**FAP1 (Fatty-acid-binding protein 1), Arabidopsis thaliana**

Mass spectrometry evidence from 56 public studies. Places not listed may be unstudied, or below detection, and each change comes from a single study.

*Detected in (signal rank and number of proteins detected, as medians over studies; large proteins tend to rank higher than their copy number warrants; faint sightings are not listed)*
seed	no. 400 of 1400 (3 studies, 340 to 480)
rosette	no. 730 of 3800 (3 studies, 720 to 750)
shoot	no. 1200 of 4400 (5 studies, 810 to 1600)
whole plant	no. 1300 of 4600 (5 studies, 680 to 1800)
leaf	no. 980 of 2700 (12 studies, middle half 640 to 1100)
dry seed	no. 1000 of 2800 (1 study)
cell suspension culture	no. 1400 of 4800 (1 study)
seedling (Arabidopsis thaliana with Actinacidiphila bryophytorum)	no. 990 of 2400 (1 study)
seedling	no. 1300 of 4200 (18 studies, middle half 950 to 1600)
seedling (Arabidopsis thaliana with Actinacidiphila cocklensis)	no. 1000 of 2400 (1 study)
leaf epidermis	no. 1400 of 3700 (1 study)
leaf epidermis (Arabidopsis thaliana with Fusarium graminearum)	no. 1400 of 3600 (1 study)
cultured cells	no. 1700 of 3500 (3 studies, 1300 to 2500)
root	no. 2200 of 5700 (6 studies, 1600 to 3100)
mature pollen	no. 2400 of 3700 (1 study)

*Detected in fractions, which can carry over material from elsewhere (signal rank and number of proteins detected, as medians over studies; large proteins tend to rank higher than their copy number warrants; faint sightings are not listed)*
seed, monosomes	no. 460 of 6300 (1 study)
seed, polysomes	no. 490 of 5300 (1 study)
cell suspension culture, soluble fraction	no. 1400 of 6000 (1 study)

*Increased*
seeds of Arabidopsis thaliana accession Cvi-0 vs seeds of Arabidopsis thaliana accession Col-0; Cvi-0 vs Col-0, imbibed seeds, monosomal fraction: 3.3× (n=3)
seeds of Arabidopsis thaliana accession Cvi-0 vs seeds of Arabidopsis thaliana accession Col-0; Cvi-0 vs Col-0, imbibed seeds, polysomal fraction: 1.8× (n=3)
Arabidopsis thaliana cell suspension cultures; light-grown vs dark-grown: 1.8× (n=4)

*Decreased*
rosette leaves of hydroponically grown Arabidopsis thaliana Col-0 plants; simultaneous copper and iron deficiency vs control: 1.8× (n=4)
seeds of Arabidopsis thaliana Col-0; 48 h vs 26 h after imbibition: 1.9× (n=3)
seeds of Arabidopsis thaliana accession Col-0; imbibed (48 h) vs freshly harvested seeds, polysomal fraction: 2.9× (n=3)
seedlings of Arabidopsis thaliana Col-0; gun1-101 clpc1 double mutant (20 days) vs wild type (11 days): 1.6× (n=3)
rof1 rof2 double mutant Arabidopsis thaliana seedlings vs wild-type Arabidopsis thaliana seedlings; rof1 rof2 double mutant vs wild type, both at 22 °C: 2× (n=3)
6-day-old Arabidopsis thaliana Col-0 seedlings; lincomycin vs untreated, in Col-0: 3.2× (n=3)
6-day-old Arabidopsis thaliana gun1-102 mutant seedlings; lincomycin vs untreated, in gun1-102 mutant: 2.9× (n=3)